**Homo sapiens AAK1 – AP2-associated protein kinase 1 [Q2M2I8] (entries 1 to 257 of 772)**

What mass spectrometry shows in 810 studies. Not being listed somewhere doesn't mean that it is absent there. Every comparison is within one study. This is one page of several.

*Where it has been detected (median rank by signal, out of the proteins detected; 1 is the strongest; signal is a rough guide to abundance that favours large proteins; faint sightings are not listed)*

- premotor cortex; no. 220 of 3700 (1 study)
- motor cortex; no. 370 of 3000 (1 study)
- NCI-H929 cells; no. 700 of 8500 (1 study)
- K029A cells; no. 730 of 6600 (1 study)
- cerebral cortex; no. 700 of 5500 (5 studies, 540 to 1800)
- CA1 region of hippocampus; no. 690 of 5300 (1 study)
- entorhinal cortex; no. 680 of 4800 (1 study)
- memory T cells; no. 740 of 5500 (1 study)
- CD4+CCR6+ T cells; no. 740 of 5000 (1 study)
- hippocampus; no. 690 of 4100 (4 studies, 570 to 1100)
- dorsolateral prefrontal cortex; no. 570 of 2800 (1 study)
- perirhinal cortex; no. 790 of 4900 (1 study)
- BJ-5ta cells; no. 930 of 6400 (1 study)
- temporal cortex; no. 810 of 4800 (2 studies, 720 to 900)
- naive T cells; no. 900 of 5400 (1 study)
- substantia nigra; no. 870 of 4800 (3 studies, 610 to 1200)
- cancer-associated fibroblasts; no. 1000 of 6700 (2 studies, 740 to 1400)
- frontal cortex; no. 780 of 3500 (6 studies, 290 to 1100)
- placenta barrier model; no. 1100 of 7000 (1 study)
- SK-MEL-28 cells; no. 1400 of 11000 (1 study)
- 1321N1 cells; no. 1500 of 11000 (1 study)
- peripheral blood mononuclear cells; no. 1100 of 6100 (4 studies, 1100 to 2400)
- urothelial cells (Homo sapiens with BK polyomavirus); no. 1300 of 7500 (1 study)
- induced neurons; no. 1200 of 6700 (4 studies, 760 to 2500)
- parietal cortex; no. 890 of 3700 (1 study)
- HFFF-TERT fibroblasts (Homo sapiens with Human betaherpesvirus 5); no. 1200 of 7000 (2 studies, 880 to 1600)
- conventional CD4+ T cells; no. 800 of 3000 (1 study)
- brain; no. 1000 of 4700 (5 studies, 580 to 2200)
- temporal lobe; no. 920 of 3800 (1 study)
- white matter; no. 840 of 3100 (4 studies, 360 to 1300)
- endothelial colony forming cells; no. 1400 of 8300 (1 study)
- CD3+ T cells; no. 850 of 3100 (1 study)
- urothelial cells; no. 1300 of 7500 (1 study)
- regulatory T cells; no. 850 of 3100 (1 study)
- CD8+ T cells; no. 750 of 2400 (2 studies, 710 to 800)
- HFFF2 cells; no. 1300 of 6700 (1 study)
- THP-1 macrophages (Homo sapiens with Vaccinia virus); no. 1400 of 7200 (1 study)
- SaOS-2 cells; no. 1400 of 7000 (1 study)
- HCCLM3 cells; no. 1200 of 5800 (1 study)
- CD4+ T cells; no. 1400 of 7700 (3 studies, 590 to 5300)
- renal proximal tubular epithelial cells; no. 1400 of 7500 (1 study)
- BT-20 cells; no. 1500 of 8100 (1 study)
- LX-2 cells; no. 1400 of 7300 (2 studies, 1000 to 1800)
- occipital cortex; no. 1000 of 3800 (1 study)
- KURAMOCHI cells; no. 1200 of 5100 (1 study)
- trophoblast stem cells; no. 1200 of 5200 (2 studies, 730 to 1800)
- Hep3B2.1-7 cells; no. 1400 of 6600 (1 study)
- honeycomb cyst airway; no. 1000 of 3500 (1 study)
- renal proximal tubular epithelial cells (Homo sapiens with BK polyomavirus); no. 1500 of 7500 (1 study)
- retina; no. 1100 of 4100 (2 studies, 900 to 1400)
- dental pulp stem cells; no. 1200 of 4400 (1 study)
- prefrontal cortex; no. 730 of 1600 (3 studies, 640 to 880)
- iPSC-derived neuronal cells; no. 1600 of 7600 (1 study)
- glioblastoma cells; no. 1500 of 6400 (5 studies, 1200 to 2800)
- RT-112 cells; no. 940 of 2600 (1 study)
- MRC-5 cells (Homo sapiens with Simian adenovirus Y25 with Severe acute respiratory syndrome coronavirus 2); no. 1400 of 5900 (1 study)
- spleen; no. 1100 of 3200 (1 study)
- endothelial cells; no. 1200 of 4300 (1 study)
- fibroblasts (Homo sapiens with Murine respirovirus); no. 1600 of 7300 (1 study)
- HPAC cells; no. 1500 of 6100 (1 study)
- lentoid bodies; no. 1800 of 8700 (1 study)
- cortical organoids; no. 1300 of 4900 (3 studies, 1300 to 2500)
- JJN-3 cells; no. 1800 of 8400 (1 study)
- U-87 MG cells; no. 1700 of 7400 (3 studies, 1300 to 2200)
- SNU-423 cells; no. 1600 of 6600 (1 study)
- neural retina; no. 560 of 810 (1 study)
- sperm; no. 1400 of 5000 (5 studies, 860 to 3300)
- CD8+ CAR-T cells; no. 1600 of 6400 (1 study)
- iPSC-derived neural cells; no. 1800 of 8300 (1 study)
- glioblastoma tumor; no. 1100 of 3100 (1 study)
- iPSC-derived endothelial cells; no. 1700 of 6700 (1 study)
- sensorimotor cortex; no. 1200 of 3200 (1 study)
- Hs 578T cells; no. 1600 of 5600 (2 studies, 1100 to 2000)
- HFFF2 cells (Homo sapiens with Human betaherpesvirus 5); no. 1700 of 6800 (1 study)
- VL-17A cells; no. 1700 of 6100 (1 study)
- induced regulatory T cells; no. 1200 of 3500 (1 study)
- Mono-Mac-6 cells; no. 1600 of 6000 (1 study)
- ES-2 cells; no. 1500 of 4800 (1 study)
- brainstem; no. 1400 of 4000 (1 study)
- cerebellum; no. 1300 of 3700 (5 studies, 600 to 1500)
- mesangial cells; no. 1800 of 6800 (1 study)
- THP-1 macrophages; no. 1500 of 4900 (7 studies, 1200 to 2700)
- liver sinusoidal endothelial cells; no. 1800 of 6800 (1 study)
- A-498 cells; no. 1600 of 5300 (2 studies, 1200 to 1900)
- iPSC-derived retinal pigment epithelium; no. 1900 of 7600 (1 study)
- kidney tubulointerstitium; no. 1800 of 6800 (1 study)
- hTERT RPE-1 cells; no. 1800 of 7100 (3 studies, 1400 to 1900)
- HFFF-TERT fibroblasts (Homo sapiens with Vaccinia virus); no. 1800 of 6900 (2 studies, 1600 to 2100)
- OVSAHO cells; no. 1600 of 5000 (1 study)
- CaOV3 cells; no. 1600 of 5000 (1 study)
- iPSC-derived cortical neurons; no. 1600 of 5500 (2 studies, 370 to 2900)
- RCC4 cells; no. 1800 of 6300 (1 study)
- amygdala; no. 920 of 1700 (1 study)
- HFFF-TERT fibroblasts; no. 1800 of 6900 (2 studies, 1500 to 2200)
- SK-N-SH cells (Homo sapiens with Severe acute respiratory syndrome coronavirus 2); no. 1500 of 4600 (1 study)
- internal thoracic artery endothelial cells; no. 1200 of 3000 (1 study)
- Panc-1 cells; no. 1800 of 6200 (6 studies, 1000 to 2800)
- cholangiocytes; no. 2000 of 7500 (1 study)
- monocytes; no. 1300 of 3400 (2 studies, 1000 to 1700)
- iPSC-derived neurons; no. 1900 of 6800 (4 studies, 1700 to 2000)
- MRC-5 cells; no. 1600 of 4700 (2 studies, 1300 to 1800)
- aortic endothelial cells; no. 1800 of 6100 (2 studies, 1400 to 2200)
- dentate gyrus; no. 1600 of 4900 (1 study)
- kidney tubular epithelial cells; no. 2200 of 9200 (1 study)
- middle temporal gyrus; no. 1300 of 3200 (1 study)
- macrophages; no. 1400 of 3600 (2 studies)
- osteoblasts; no. 2000 of 7100 (1 study)
- olfactory bulb; no. 1300 of 3000 (2 studies, 1000 to 1600)
- AC16 cells (Homo sapiens with Severe acute respiratory syndrome coronavirus 2); no. 1500 of 4400 (1 study)
- liver endothelial cells; no. 2200 of 8400 (1 study)
- heart left ventricle; no. 1700 of 5500 (3 studies, 1700 to 1900)
- brain microvascular endothelial cells; no. 1600 of 4900 (5 studies, 1200 to 1900)
- 1BR3-hTERT cells; no. 2000 of 7400 (1 study)
- mesenchymal stem cells; no. 1900 of 6300 (3 studies, 1800 to 1900)
- prostate cancer organoids; no. 2000 of 7100 (1 study)
- umbilical vein endothelial cells; no. 1800 of 5600 (4 studies, 1100 to 3100)
- T2 cells; no. 1600 of 4700 (1 study)
- prostate cancer cells; no. 2400 of 9600 (1 study)
- Panc 10.05 cells; no. 1800 of 5500 (1 study)
- cardiac endothelial cells; no. 2300 of 8400 (1 study)
- cardiac microtissue; no. 1400 of 3300 (1 study)
- hepatic stellate cells; no. 2000 of 6400 (1 study)
- LP-1 cells; no. 2200 of 8100 (1 study)
- ABC-1 cells; no. 1400 of 3300 (1 study)
- dermal lymphatic endothelial cells; no. 1700 of 4600 (1 study)
- NALM-6 cells; no. 2300 of 8100 (1 study)
- activated CD4+ T cells; no. 1500 of 3400 (1 study)
- hippocampal graft (Homo sapiens with Mus musculus); no. 2200 of 7600 (1 study)
- MM6 cells; no. 2000 of 5900 (1 study)
- glioma stem cells; no. 2100 of 7000 (3 studies, 1700 to 3100)
- HUVEC; no. 2100 of 6500 (5 studies, 1300 to 2800)
- H441 cells; no. 2300 of 7700 (2 studies, 1700 to 2800)
- adrenal gland; no. 2100 of 6900 (2 studies, 2100 to 2200)
- LNCaP AI cells; no. 2100 of 6700 (1 study)
- COR-L24 cells; no. 2400 of 8500 (1 study)
- D283 Med cells; no. 2500 of 9600 (1 study)
- cancer cell lines; no. 2200 of 6900 (2 studies, 1700 to 2600)
- ML-2 cells; no. 2000 of 5800 (1 study)
- bronchial epithelial cells (Homo sapiens with Severe acute respiratory syndrome coronavirus 2); no. 1900 of 5400 (1 study)
- left atrium; no. 1900 of 5300 (1 study)
- H1299 cells; no. 2300 of 7300 (3 studies, 2000 to 2300)
- bronchial epithelial cells (Homo sapiens with Severe acute respiratory syndrome-related coronavirus); no. 2000 of 5400 (1 study)
- U251 cells; no. 2000 of 5400 (3 studies, 1700 to 3000)
- skeletal muscle myotubes; no. 1600 of 3400 (2 studies, 1100 to 2000)
- blood outgrowth endothelial cells; no. 2400 of 8300 (1 study)
- intestinal organoid monolayers (Homo sapiens with microbial community); no. 2100 of 6300 (1 study)
- bone marrow mesenchymal stem cells; no. 2000 of 5500 (2 studies, 1600 to 2400)
- kidney endothelial cells; no. 2500 of 8500 (1 study)
- lung endothelial cells; no. 2500 of 8500 (1 study)
- cerebellar cortex; no. 1000 of 1500 (1 study)
- midbrain organoids; no. 1800 of 4400 (2 studies, 1200 to 2400)
- bronchial epithelial cells; no. 2000 of 5500 (1 study)
- NB1 cells; no. 2500 of 8300 (2 studies, 1500 to 3400)
- foreskin fibroblasts; no. 1900 of 5100 (2 studies, 1900 to 2000)
- NCI-H292 cells; no. 2100 of 6000 (1 study)
- THP-1 cells; no. 2000 of 5100 (15 studies, middle half 1500 to 2600)
- dermal fibroblasts; no. 2100 of 5700 (8 studies, middle half 1500 to 2800)
- myoblasts (Homo sapiens with Zika virus); no. 1600 of 3300 (1 study)
- keratinocytes; no. 1800 of 4200 (3 studies, 1400 to 2500)
- pluripotent stem cell-derived neurons; no. 1800 of 4100 (1 study)
- lymphoma cell lines; no. 2600 of 9100 (1 study)
- myoblasts; no. 1600 of 3400 (1 study)
- iPSC-derived astrocytes; no. 2300 of 6800 (4 studies, 1400 to 2800)
- iPSC-derived microglia; no. 2200 of 6500 (3 studies, 1900 to 2300)
- left ventricle; no. 2000 of 5000 (5 studies, 1500 to 2900)
- osteosarcoma cells; no. 2300 of 7100 (1 study)
- GAMG cells; no. 2300 of 7000 (2 studies, 2200 to 2500)
- UPMM2 cells; no. 1500 of 3000 (1 study)
- SNU-387 cells; no. 2200 of 6300 (2 studies, 1400 to 3000)
- OCI cells; no. 1500 of 2900 (1 study)
- MD55A3 cells; no. 2400 of 7700 (1 study)
- iPSC-derived macrophages; no. 2000 of 5300 (3 studies, 1500 to 3200)
- WM239A cells; no. 2400 of 7200 (1 study)
- SCC13 cells; no. 1900 of 4400 (1 study)
- brain endothelial cells; no. 2600 of 8500 (1 study)
- pancreatic islets; no. 2000 of 5200 (2 studies, 1700 to 2300)
- Tig120 fibroblasts; no. 1700 of 3500 (1 study)
- LM3 cells; no. 2100 of 5300 (1 study)
- bone marrow mesenchymal stromal cells; no. 2200 of 5800 (1 study)
- THP-1 cells (Homo sapiens with Mycobacterium marinum); no. 1600 of 3100 (1 study)
- SCC61 cells; no. 1600 of 3300 (1 study)
- LS180 cells; no. 3000 of 11000 (1 study)
- MDA-MB-468 cells; no. 2300 of 6700 (3 studies, 2000 to 3300)
- dermal microvascular endothelial cells; no. 2400 of 6700 (2 studies, 1500 to 3200)
- Calu-3 cells (Homo sapiens with Severe acute respiratory syndrome coronavirus 2); no. 2500 of 7400 (3 studies, 2400 to 4800)
- glioblastoma stem cells; no. 1700 of 3400 (1 study)
- tumor; no. 2300 of 6200 (1 study)
- microglia; no. 2500 of 7200 (1 study)
- Huh7 cells; no. 2500 of 7400 (7 studies, 1600 to 4800)
- umbilical cord blood; no. 1400 of 2200 (1 study)
- LM2 cells; no. 2500 of 7400 (1 study)
- pancreatic tumor; no. 2600 of 8200 (2 studies, 1900 to 3400)
- U2OS cells; no. 2300 of 6500 (14 studies, middle half 2000 to 2800)
- medulloblastoma; no. 2600 of 7700 (2 studies, 2000 to 3100)
- iPSC-derived dopaminergic neurons; no. 2700 of 8800 (1 study)
- DU145 cells; no. 2300 of 6200 (2 studies, 2200 to 2400)
- PC-3 cells; no. 2200 of 5800 (8 studies, middle half 2100 to 2300)
- luminal progenitor cells; no. 2200 of 5800 (1 study)
- AsPC-1 cells; no. 2100 of 5300 (2 studies, 2000 to 2300)
- U1 cells (Homo sapiens with Human immunodeficiency virus 1); no. 2400 of 6400 (1 study)
- PL-21 cells; no. 2200 of 5700 (1 study)
- SW1990 cells; no. 2500 of 7000 (1 study)
- lung adenocarcinoma cells; no. 2500 of 7100 (2 studies, 1800 to 3100)
- DAOY cells; no. 2500 of 7000 (1 study)
- pancreatic neuroendocrine neoplasm; no. 2500 of 7000 (1 study)
- NCI-H23 cells; no. 2300 of 6100 (2 studies, 2200 to 2400)
- THP-1 cells (Homo sapiens with Semliki Forest virus); no. 2100 of 4900 (1 study)
- HT-1080 cells; no. 2700 of 8200 (3 studies, 2700 to 2900)
- LNCaP cells; no. 2300 of 6100 (6 studies, 1500 to 4100)
- BeWo b30 cells; no. 1900 of 4000 (1 study)
- right atrium; no. 2200 of 5200 (2 studies, 2000 to 2400)
- T cells; no. 1900 of 4000 (5 studies, 740 to 2100)
- fibroblasts (Homo sapiens with human cytomegalovirus); no. 2400 of 6600 (1 study)
- retinal pigment epithelium; no. 2500 of 7100 (1 study)
- monocyte-derived macrophages; no. 2300 of 5700 (6 studies, 1300 to 4300)
- MelJuSo cells; no. 2500 of 6700 (1 study)
- MM.1S cells; no. 2500 of 6800 (5 studies, 1800 to 3400)
- ERα-CALUX cells; no. 2100 of 4700 (1 study)
- brain organoids (Homo sapiens with Oropouche virus); no. 2200 of 5200 (1 study)
- synovial fibroblasts; no. 2400 of 6000 (1 study)
- lung tumor; no. 2500 of 6600 (3 studies, 1600 to 3900)
- trophectoderm stem cells; no. 1700 of 3000 (1 study)
- metastatic pancreatic ductal adenocarcinoma tumor; no. 2600 of 7000 (1 study)
- iPSC-derived cardiomyocytes; no. 2400 of 6100 (6 studies, 800 to 4500)
- coronary artery endothelial cells; no. 1900 of 3900 (2 studies, 1900 to 2000)
- olfactory neuroepithelial cells; no. 1700 of 2900 (1 study)
- SKOV3-IP1 cells; no. 2500 of 6300 (1 study)
- Jurkat cells; no. 2500 of 6500 (13 studies, middle half 2200 to 2700)
- NIH:OVCAR-3 cells; no. 2200 of 4900 (1 study)
- UPMM3 cells; no. 1800 of 3200 (1 study)
- HLE-B3 cells; no. 2100 of 4600 (1 study)
- CD8+ T cell clones; no. 1700 of 2800 (1 study)
- cardiac fibroblasts; no. 1800 of 3200 (2 studies, 1500 to 2000)
- placental villi; no. 1800 of 3200 (1 study)
- OVCAR-8 cells; no. 2500 of 6300 (2 studies, 1900 to 3100)
- PSN1 cells; no. 3000 of 8900 (1 study)
- SW1710 cells; no. 1600 of 2500 (1 study)
- A549-hACE2 cells (Homo sapiens with Severe acute respiratory syndrome coronavirus 2); no. 2600 of 6700 (1 study)
- HFF-1 cells; no. 2200 of 4700 (4 studies, 1900 to 2600)
- granulosa cells; no. 2100 of 4600 (3 studies, 1800 to 2200)
- valve interstitial cells; no. 2800 of 7600 (1 study)
- KG-1a cells; no. 2500 of 6000 (1 study)
- KCNR cells; no. 3000 of 8700 (1 study)
- cerebral organoids; no. 2600 of 6800 (5 studies, 1800 to 2900)
- cardiac organoids; no. 2200 of 5000 (2 studies, 2100 to 2400)
- pericytes; no. 2600 of 6500 (1 study)
- fibroblasts; no. 2600 of 6800 (5 studies, 1600 to 4300)
- HMC3 cells; no. 2900 of 8100 (2 studies, 2000 to 3700)
- left ventricle myocardium; no. 1700 of 2700 (1 study)
- pancreatic stellate cells; no. 2100 of 4200 (1 study)
- urothelial tumor cells; no. 2000 of 3700 (1 study)
- PANC-1 and stellate cell co-culture; no. 1500 of 2200 (1 study)
- urothelial tumoroids; no. 2000 of 3800 (1 study)
- cultured cancer cells; no. 3000 of 8300 (1 study)
- 22Rv1 cells; no. 2400 of 5600 (6 studies, 1400 to 3100)
- melanoma tumor; no. 1700 of 2700 (1 study)
- A549-hACE2 cells; no. 2700 of 6700 (1 study)